# TOR1AIP2, Torsin-1A-interacting protein 2, Homo sapiens (entries 1 to 252 of 756)

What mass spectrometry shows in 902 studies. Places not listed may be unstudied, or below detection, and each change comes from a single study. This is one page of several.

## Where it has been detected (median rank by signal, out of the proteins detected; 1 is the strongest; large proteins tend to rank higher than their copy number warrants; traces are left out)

* OV231 cells  rank 780 of 7200 (1 study)
* mammary xenograft tumor (Homo sapiens with Mus musculus)  rank 900 of 8100 (1 study)
* ERα-CALUX cells  rank 710 of 4700 (1 study)
* cultured breast cell line  rank 940 of 6900 (1 study)
* NUGC-4 cells  rank 580 of 2300 (1 study)
* CuFi-5 cells  rank 740 of 3700 (1 study)
* induced hepatocytes  rank 930 of 5900 (1 study)
* RCC4 cells  rank 1000 of 6300 (1 study)
* HLE-B3 cells  rank 910 of 4600 (1 study)
* glioblastoma primary cells  rank 770 of 3200 (1 study)
* hepatic stellate cells  rank 1100 of 6400 (1 study)
* OVCAR-3 cells  rank 1300 of 8700 (2 studies, 820 to 1800)
* fibroblasts (Homo sapiens with Human betaherpesvirus 5)  rank 1200 of 6900 (1 study)
* bronchial epithelial cells (Homo sapiens with Severe acute respiratory syndrome coronavirus 2)  rank 1200 of 5400 (1 study)
* PEO1 cells  rank 1300 of 6300 (1 study)
* bronchial epithelial cells (Homo sapiens with Severe acute respiratory syndrome-related coronavirus)  rank 1200 of 5400 (1 study)
* osteoblasts  rank 1400 of 7100 (1 study)
* giant cell tumor of bone cells  rank 1400 of 7000 (1 study)
* BLM cells  rank 1500 of 7700 (1 study)
* granulosa cells  rank 1100 of 4000 (4 studies, 690 to 1800)
* 1321N1 cells  rank 1800 of 11000 (1 study)
* HMEC-1 cells  rank 990 of 3300 (1 study)
* hepatocyte-like cells  rank 980 of 3300 (1 study)
* liver sinusoidal endothelial cells  rank 1400 of 6800 (1 study)
* Merkel cell carcinoma xenograft tumor (Homo sapiens with Mus musculus)  rank 1800 of 11000 (1 study)
* SK-N-SH cells  rank 990 of 3300 (1 study)
* NCI-H1975 cells  rank 1500 of 7900 (1 study)
* HFF-1 cells (Homo sapiens with Human betaherpesvirus 5)  rank 1200 of 5100 (1 study)
* U-87 MG cells  rank 1600 of 7900 (2 studies, 1500 to 1600)
* QH cells  rank 1000 of 3500 (1 study)
* bladder cancer cell lines  rank 1300 of 4900 (1 study)
* RKO cells  rank 1300 of 5600 (8 studies, middle half 1100 to 1800)
* SK-N-SH cells (Homo sapiens with Japanese encephalitis virus)  rank 1000 of 3200 (1 study)
* kidney tubular epithelial cells  rank 1700 of 9200 (1 study)
* HCT-15 cells  rank 1400 of 5900 (2 studies, 910 to 1900)
* GSC456 glioblastoma stem cells  rank 1500 of 7000 (1 study)
* N/TERT-1 keratinocytes  rank 1500 of 6900 (1 study)
* osteosarcoma cells  rank 1600 of 7100 (1 study)
* intestinal epithelial cell monolayers  rank 1400 of 5500 (1 study)
* OV81.2 cells  rank 1600 of 7200 (1 study)
* SK-N-SH cells (Homo sapiens with West Nile virus)  rank 1100 of 3200 (1 study)
* proximal tubular epithelial cells  rank 1500 of 6400 (1 study)
* BeWo b30 cells  rank 1200 of 4000 (1 study)
* MEL202 R625G-DEG cells  rank 1700 of 7900 (1 study)
* H226 cells  rank 1100 of 3100 (1 study)
* SNU-C5 cells (Homo sapiens with Escherichia coli)  rank 1800 of 9100 (1 study)
* DLD-1 cells  rank 1300 of 4600 (7 studies, 1100 to 2800)
* SK-MEL-2 cells  rank 1500 of 6600 (1 study)
* liver spheroids  rank 1500 of 5900 (1 study)
* PNT1A cells  rank 1400 of 5300 (1 study)
* SU.86.86 cells  rank 1700 of 7900 (1 study)
* OVCAR-8 cells  rank 1500 of 6000 (3 studies, 1200 to 1500)
* TT cells  rank 1800 of 8100 (1 study)
* LS1034 cells  rank 1700 of 7900 (1 study)
* MCF7 and T47D cells  rank 1700 of 7400 (1 study)
* HCCLM3 cells  rank 1500 of 5800 (1 study)
* HaCaT cells  rank 1700 of 7100 (4 studies, 1500 to 3300)
* iPSC-derived retinal pigment epithelium  rank 1700 of 7600 (1 study)
* HFFF2 cells (Homo sapiens with Human betaherpesvirus 5)  rank 1700 of 6800 (1 study)
* organotypic epidermis  rank 1700 of 6700 (1 study)
* BT-20 cells  rank 1600 of 6000 (2 studies, 1300 to 1800)
* naive pluripotent stem cells  rank 1300 of 4300 (1 study)
* C-28/I2 cells  rank 1300 of 3800 (1 study)
* A549 cells (Homo sapiens with Human adenovirus C serotype 5)  rank 1500 of 5600 (1 study)
* A549-ACE2 cells (Homo sapiens with Severe acute respiratory syndrome-related coronavirus)  rank 1500 of 5700 (1 study)
* SNU-C5 cells  rank 1800 of 8000 (1 study)
* KYSE-270 cells  rank 1900 of 8300 (1 study)
* Calu-3 cells  rank 1800 of 7400 (2 studies)
* SK-MEL-28 cells  rank 2200 of 11000 (1 study)
* BT40 cells  rank 1400 of 4600 (1 study)
* endothelial colony forming cells  rank 1900 of 8300 (1 study)
* NBL-S cells  rank 1300 of 3900 (1 study)
* dermal lymphatic endothelial cells  rank 1400 of 4600 (1 study)
* pericytes (Homo sapiens with Severe acute respiratory syndrome coronavirus 2)  rank 1700 of 6500 (1 study)
* Calu-3 cells (Homo sapiens with Severe acute respiratory syndrome coronavirus 2)  rank 1800 of 7400 (4 studies, 1500 to 2400)
* RD cells  rank 1900 of 7700 (2 studies)
* Huh7 cells (Homo sapiens with MERS coronavirus)  rank 1800 of 6900 (1 study)
* LM2 cells  rank 1800 of 7400 (1 study)
* EBC-1 cells  rank 1500 of 5000 (2 studies, 920 to 2100)
* cultured cancer cells  rank 2000 of 8300 (1 study)
* DU145 cells  rank 1700 of 6200 (2 studies, 1600 to 1800)
* Huh7 cells  rank 1800 of 7300 (10 studies, middle half 1400 to 2300)
* bronchial epithelial cells  rank 1500 of 4600 (2 studies, 1200 to 1700)
* OCI-AML2 cells  rank 1600 of 5200 (2 studies, 1200 to 1900)
* A549-ACE2 cells  rank 1600 of 5700 (3 studies, 1500 to 2300)
* mesangial cells  rank 1800 of 6800 (1 study)
* primary hepatocytes  rank 1600 of 5400 (2 studies)
* MDA-MB-435 cells  rank 1000 of 2000 (1 study)
* HEK293T cells (Homo sapiens with Severe acute respiratory syndrome coronavirus 2)  rank 1600 of 5200 (1 study)
* LM3 cells  rank 1600 of 5300 (1 study)
* 1BR3-hTERT cells  rank 1900 of 7400 (1 study)
* cervical squamous cell carcinoma cells  rank 1800 of 6300 (1 study)
* SK-N-SH cells (Homo sapiens with Severe acute respiratory syndrome coronavirus 2)  rank 1500 of 4600 (1 study)
* hepatocytes  rank 1500 of 4300 (6 studies, 1000 to 1700)
* pericytes (Homo sapiens with Human immunodeficiency virus 1 with Severe acute respiratory syndrome coronavirus 2)  rank 1800 of 6500 (1 study)
* hTERT-BJ-5ta fibroblasts  rank 1100 of 2300 (1 study)
* Hs 578T cells  rank 1700 of 5800 (1 study)
* 293T cells (Homo sapiens with Severe acute respiratory syndrome coronavirus 2)  rank 2000 of 7600 (1 study)
* MM6 cells  rank 1800 of 5900 (1 study)
* monocyte-derived macrophages  rank 1600 of 5000 (8 studies, middle half 1200 to 2100)
* LX-2 cells  rank 2000 of 7300 (2 studies, 1100 to 2800)
* HT-1080 cells  rank 1600 of 5000 (5 studies, 1100 to 2100)
* placental villi (Homo sapiens with Zika virus)  rank 1300 of 3200 (1 study)
* A431 cells  rank 1800 of 6200 (4 studies, 1500 to 2900)
* jejunal enterocytes  rank 1800 of 6200 (1 study)
* fibroblasts (Homo sapiens with human cytomegalovirus)  rank 1900 of 6600 (1 study)
* A2780 cells  rank 2000 of 7300 (3 studies, 1900 to 3800)
* Huh7 cells (Homo sapiens with Severe acute respiratory syndrome coronavirus 2)  rank 1800 of 5900 (2 studies, 1600 to 2000)
* bone marrow stromal stem cells  rank 1400 of 3700 (1 study)
* HGEK-16 gingival keratinocytes  rank 1300 of 3100 (1 study)
* hepatic progenitor cells  rank 1400 of 3400 (1 study)
* dermal fibroblasts  rank 1800 of 5700 (9 studies, middle half 1600 to 2100)
* fibroblasts  rank 1900 of 6800 (5 studies, 1100 to 2800)
* SF188 cells  rank 1200 of 2800 (1 study)
* MRC-5 cells (Homo sapiens with Simian adenovirus Y25 with Severe acute respiratory syndrome coronavirus 2)  rank 1800 of 5900 (1 study)
* Panc-1 cells  rank 1900 of 6600 (5 studies, 1300 to 3300)
* HGEK-16 gingival keratinocytes (Homo sapiens with Aggregatibacter aphrophilus with Aggregatibacter actinomycetemcomitans)  rank 1400 of 3300 (1 study)
* HGEK-16 gingival keratinocytes (Homo sapiens with Aggregatibacter actinomycetemcomitans)  rank 1400 of 3300 (1 study)
* NB1 cells  rank 2200 of 8300 (2 studies, 2000 to 2400)
* amniotic fluid cells  rank 1200 of 2700 (1 study)
* SK-MEL-147 cells  rank 2100 of 8000 (1 study)
* intracellular in epithelial cells (Pseudomonas aeruginosa with Homo sapiens)  rank 1500 of 4200 (1 study)
* enteroids  rank 1900 of 6300 (1 study)
* microglia  rank 2000 of 7200 (1 study)
* HFFF2 cells  rank 1900 of 6700 (1 study)
* bone marrow mesenchymal stromal cells  rank 1700 of 4800 (2 studies, 1400 to 1900)
* valve interstitial cells  rank 2100 of 7600 (1 study)
* thoracic aorta  rank 2000 of 6800 (1 study)
* dermal microvascular endothelial cells  rank 2000 of 6700 (2 studies, 1900 to 2000)
* HBEC3-KT cells  rank 1600 of 4600 (1 study)
* mature monocyte-derived dendritic cells  rank 1500 of 3800 (1 study)
* meibomian gland carcinoma cells  rank 1500 of 3800 (1 study)
* iPSC-derived neural cells  rank 2200 of 8300 (1 study)
* BxPC-3 cells  rank 1400 of 3300 (3 studies, 1400 to 1600)
* WPMY-1 cells  rank 1300 of 3100 (1 study)
* BE(2)-C cells  rank 2100 of 7400 (1 study)
* pancreatic stellate cells  rank 1600 of 4200 (1 study)
* U251 cells  rank 1800 of 5400 (3 studies, 1500 to 3300)
* cancer-associated fibroblasts  rank 2000 of 6700 (2 studies, 1800 to 2200)
* myoblasts (Homo sapiens with Zika virus)  rank 1400 of 3300 (1 study)
* D283 Med cells  rank 2400 of 9600 (1 study)
* iPSC-derived myoblasts  rank 1900 of 5700 (1 study)
* HEK293 Flp-In cells  rank 2300 of 8400 (1 study)
* Mono-Mac-6 cells  rank 1900 of 6000 (1 study)
* placenta barrier model  rank 2100 of 7000 (1 study)
* myoblasts  rank 1400 of 3400 (1 study)
* HFFF-TERT fibroblasts (Homo sapiens with Human betaherpesvirus 5)  rank 2100 of 7000 (2 studies, 1900 to 2200)
* MCF10A cells  rank 1900 of 6000 (8 studies, middle half 1600 to 2100)
* HGEK-16 gingival keratinocytes (Homo sapiens with Aggregatibacter aphrophilus)  rank 1400 of 3300 (1 study)
* Huh7 cells (Homo sapiens with SARS coronavirus)  rank 2000 of 6500 (1 study)
* synovial fibroblasts  rank 1600 of 4100 (2 studies, 1300 to 1900)
* RMG-1 cells  rank 1300 of 2500 (1 study)
* HFFF-TERT fibroblasts (Homo sapiens with Vaccinia virus)  rank 2100 of 6900 (2 studies)
* temporal artery  rank 1600 of 4200 (1 study)
* AC16 cells  rank 2000 of 6500 (2 studies, 2000 to 2100)
* pancreatic cancer cell lines  rank 1500 of 3500 (1 study)
* RH36 cells  rank 1600 of 4300 (1 study)
* HFFF-TERT fibroblasts  rank 2100 of 6900 (2 studies, 2000 to 2200)
* SH-SY5Y cells  rank 2200 of 7300 (14 studies, middle half 1800 to 2600)
* A549 cells  rank 2000 of 6300 (27 studies, middle half 1700 to 2400)
* LS180 cells  rank 2600 of 11000 (1 study)
* mature monocyte-derived dendritic cells (Homo sapiens with human herpesvirus 1)  rank 1600 of 3800 (1 study)
* MIA PaCa-2 cells  rank 2000 of 6100 (9 studies, middle half 1800 to 2600)
* MFM223 and MDA-MB-231 cells  rank 2100 of 6900 (1 study)
* visceral adipose tissue  rank 1300 of 2500 (1 study)
* H441 cells  rank 2200 of 7600 (3 studies, 2000 to 2400)
* bone marrow mesenchymal stem cells  rank 1900 of 5500 (2 studies, 1200 to 2600)
* astrocytes (Homo sapiens with Severe acute respiratory syndrome coronavirus 2)  rank 1900 of 5600 (1 study)
* astrocytes  rank 1800 of 4800 (2 studies, 1600 to 2000)
* astrocytes (Homo sapiens with Human immunodeficiency virus 1 with Severe acute respiratory syndrome coronavirus 2)  rank 1900 of 5600 (1 study)
* low-grade serous ovarian carcinoma cell lines  rank 1900 of 5500 (1 study)
* AGS cells  rank 1900 of 5300 (3 studies, 1500 to 2000)
* A549-ACE2 cells (Homo sapiens with Severe acute respiratory syndrome coronavirus 2)  rank 2000 of 5700 (3 studies, 1600 to 2300)
* A673 cells  rank 2000 of 5900 (2 studies, 1300 to 2700)
* H1975 cells  rank 1400 of 3000 (1 study)
* SKOV3-IP1 cells  rank 2100 of 6300 (1 study)
* urothelial cells (Homo sapiens with BK polyomavirus)  rank 2300 of 7500 (1 study)
* mature monocyte-derived dendritic cells (Homo sapiens with human herpesvirus 2)  rank 1600 of 3800 (1 study)
* KM12L4a cells  rank 2000 of 5600 (1 study)
* 293T cells  rank 1900 of 5400 (2 studies)
* A375 cells  rank 2000 of 6000 (13 studies, middle half 1400 to 2500)
* ARPE-19 cells  rank 2100 of 6600 (2 studies, 1700 to 2600)
* monocyte-derived mature dendritic cells (Homo sapiens with Human alphaherpesvirus 1)  rank 1700 of 3900 (1 study)
* BT-549 cells  rank 2200 of 7000 (3 studies, 1800 to 2400)
* monocyte-derived mature dendritic cells  rank 1700 of 3900 (1 study)
* T24 cells  rank 2000 of 5700 (3 studies, 2000 to 2400)
* DKFZ-BT66 cells  rank 2000 of 5700 (1 study)
* SiHa cells (Homo sapiens with Human papillomavirus type 16)  rank 1700 of 3900 (1 study)
* limbal epithelial stem cells  rank 1700 of 4100 (1 study)
* glioma stem cells  rank 2300 of 7000 (3 studies, 1800 to 2700)
* foreskin fibroblasts  rank 1500 of 3000 (3 studies, 1300 to 1900)
* MDA-MB-231 cells  rank 1900 of 4700 (31 studies, middle half 1500 to 2200)
* trophectoderm-like cells  rank 2500 of 8600 (1 study)
* iPSC-derived midbrain progenitor cells  rank 2200 of 6700 (1 study)
* NCI-H292 cells  rank 1200 of 2000 (1 study)
* iPSC-derived microglia  rank 2200 of 6500 (3 studies, 1900 to 4200)
* A549 cells (Homo sapiens with Influenza B virus)  rank 2000 of 5300 (1 study)
* UT-7 cells  rank 2100 of 5900 (1 study)
* HEL cells  rank 2000 of 5500 (1 study)
* 22Rv1 cells  rank 2000 of 5100 (6 studies, 1400 to 3500)
* BJ-5ta cells  rank 2200 of 6400 (1 study)
* iPSC-derived cardiac cells  rank 2300 of 6800 (1 study)
* Tig120 fibroblasts  rank 1600 of 3500 (1 study)
* HFF-1 cells  rank 1900 of 4700 (4 studies, 1300 to 2100)
* BPH1 cells  rank 1100 of 1600 (1 study)
* trophectoderm stem cells  rank 1500 of 3000 (1 study)
* HSMM-C3 cells  rank 1800 of 4100 (1 study)
* HUVEC-CS cells  rank 2100 of 5900 (1 study)
* GAMG cells  rank 2300 of 7000 (2 studies, 2100 to 2600)
* Ewing sarcoma cells  rank 2400 of 7300 (1 study)
* placental villi  rank 1600 of 3200 (1 study)
* Huh7 xenograft tumor (Homo sapiens with Mus musculus)  rank 1900 of 4400 (1 study)
* U2OS cells  rank 2300 of 6500 (14 studies, middle half 2000 to 3100)
* renal proximal tubular epithelial cells  rank 2400 of 7500 (1 study)
* hepatocyte spheroids  rank 1600 of 3200 (3 studies, 1100 to 1600)
* pericytes  rank 2300 of 6500 (1 study)
* renal proximal tubular epithelial cells (Homo sapiens with BK polyomavirus)  rank 2400 of 7500 (1 study)
* brown adipocytes  rank 1600 of 3100 (1 study)
* A549 cells (Homo sapiens with Influenza A virus)  rank 2400 of 7100 (4 studies, 1700 to 3100)
* hTERT RPE-1 cells  rank 2400 of 7100 (3 studies, 1000 to 4500)
* MNT-1 cells  rank 2100 of 5800 (2 studies, 1600 to 2700)
* myotubes  rank 1700 of 3700 (2 studies)
* SW480 cells  rank 2300 of 6700 (8 studies, middle half 1900 to 2800)
* occipital artery  rank 1800 of 4200 (1 study)
* NCI-H838 cells  rank 1600 of 3100 (1 study)
* Huh1 cells  rank 2200 of 5900 (2 studies, 1500 to 2800)
* AC16 cells (Homo sapiens with Severe acute respiratory syndrome coronavirus 2)  rank 1900 of 4400 (1 study)
* VCaP cells  rank 2300 of 6300 (2 studies, 2200 to 2400)
* prostate tumor orthograft (Homo sapiens with Mus musculus)  rank 1500 of 3000 (1 study)
* SET-2 cells  rank 2200 of 5900 (1 study)
* keratinocytes  rank 1800 of 4200 (5 studies, 1200 to 2300)
* trophoblast stem cells  rank 2100 of 5200 (2 studies, 2000 to 2100)
* iPSC-derived astrocytes  rank 2400 of 6800 (4 studies, 1800 to 3400)
* neural stem cells  rank 2600 of 8400 (2 studies, 2400 to 2800)
* synovial membrane  rank 2400 of 7000 (1 study)
* prostate cancer cells  rank 2600 of 8400 (2 studies, 1500 to 3800)
* OMM2.3 cells  rank 1700 of 3300 (1 study)
* HEK293 cells  rank 2300 of 6500 (40 studies, middle half 1500 to 3100)
* HPNE cells  rank 2000 of 4900 (1 study)
* coronary artery smooth muscle cells  rank 1700 of 3600 (2 studies, 1500 to 2000)
* K029A cells  rank 2400 of 6600 (1 study)
* HPAF-II cells  rank 2000 of 4900 (1 study)
* MRC-5 cells  rank 2000 of 4700 (2 studies, 1700 to 2300)
* urothelial cells  rank 2500 of 7500 (1 study)
* iPSC-derived astrocytes (Homo sapiens with JC polyomavirus)  rank 2500 of 7600 (1 study)
* jejunal mucosa  rank 2400 of 6400 (1 study)
* H460 cells  rank 2000 of 4800 (2 studies, 960 to 3100)
* intestine  rank 1400 of 2200 (1 study)
* HFE145 cells  rank 1400 of 2400 (1 study)
* OECM-1 cells  rank 2400 of 6700 (1 study)
* skin fibroblasts  rank 1900 of 4100 (9 studies, middle half 1200 to 2100)
* BJ fibroblasts  rank 1500 of 2500 (1 study)